# Danio rerio mtfp1, Mitochondrial fission process protein 1

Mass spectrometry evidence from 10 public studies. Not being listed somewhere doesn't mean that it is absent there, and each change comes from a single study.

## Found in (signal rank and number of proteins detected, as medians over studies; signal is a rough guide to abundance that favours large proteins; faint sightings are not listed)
- brain [no. 290 of 800 (1 study)]
- retina [no. 600 of 1300 (1 study)]
- larval trunk [no. 1600 of 5700 (1 study)]
- ventricle [no. 1700 of 5000 (1 study)]
- atrium [no. 2000 of 5300 (1 study)]
- liver [no. 2100 of 5200 (1 study)]
- PAC2 cells [no. 2600 of 6400 (1 study)]
- larva [no. 3000 of 6000 (1 study)]
- embryo [no. 3200 of 5700 (2 studies, 2300 to 4100)]
- sperm [no. 3000 of 4700 (1 study)]